# ZNF16 (Zinc finger protein 16) in Homo sapiens

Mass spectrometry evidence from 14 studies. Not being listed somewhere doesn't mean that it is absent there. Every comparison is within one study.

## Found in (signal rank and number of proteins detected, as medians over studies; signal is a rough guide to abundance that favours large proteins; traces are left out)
- D283 Med cells; rank 2900 of 9600 (1 study)
- HT-29 cells; rank 3700 of 7500 (1 study)
- cancer cell lines; rank 4400 of 7300 (1 study)
- 1321N1 cells; rank 6200 of 11000 (1 study)
- Huh7 cells; rank 6300 of 11000 (1 study)
- HCT116 cells; rank 7100 of 11000 (1 study)
- LS180 cells; rank 7500 of 11000 (1 study)

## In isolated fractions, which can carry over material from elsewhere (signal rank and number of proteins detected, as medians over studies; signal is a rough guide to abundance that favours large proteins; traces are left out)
- HEK293T cells, microsomes; rank 1700 of 5600 (1 study)

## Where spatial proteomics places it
- nucleus; NCI-H1568 cells

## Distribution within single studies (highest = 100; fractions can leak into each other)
- HCC1419 cells 100, MCF7 cells 37, CAL-51 cells 34, BT-20 cells 31, down to HCC38 cells 22
- fractions of HEK293T cells: microsomes 100, whole 53, SEC61b-positive ER membrane vesicles 49

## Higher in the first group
- MG132 vs DMSO in cysteine-free medium — human HEK293T cells — 1.8-fold (n=4)

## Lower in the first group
- induced hepatocytes vs iPSCs, both control — induced hepatocytes differentiated from human iPSCs in culture vs human induced pluripotent stem cells — quantified only in iPSC control (n=5)
- day 7 of neuronal induction vs undifferentiated iPSCs — human iPSC-derived cells carrying doxycycline-inducible NGN2, cultured feeder-free — quantified only in iPSC (n=3)
- day 17 of differentiation vs day 0 — human induced pluripotent stem cells differentiated into keratinocytes in culture — 2-fold (n=5)
- temozolomide for 6 days vs untreated — human U251 glioblastoma cells under continuous temozolomide treatment — 1.6-fold (n=5)

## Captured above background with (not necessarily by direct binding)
- His6-Max pull-down vs His6-GFP control pull-down — His6-tagged bait pull-downs on m-IMAC columns from human MCF-7 cell lysate — 3.8-fold (n=3, technical repeats)

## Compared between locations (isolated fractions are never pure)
- microsomes vs cell lysate — human HEK293T cells expressing cleavable epitope-tagged SEC61b — 1.8-fold higher (n=3)

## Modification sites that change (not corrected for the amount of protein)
- S131 phosphorylation (P17020): 10% serum (10 min) vs untreated — human BT-474 cells — 6.2-fold lower (n=4)
- S131 phosphorylation (P17020): 10% serum (10 min) vs untreated — human ML-1 cells — 3.6-fold higher (n=4)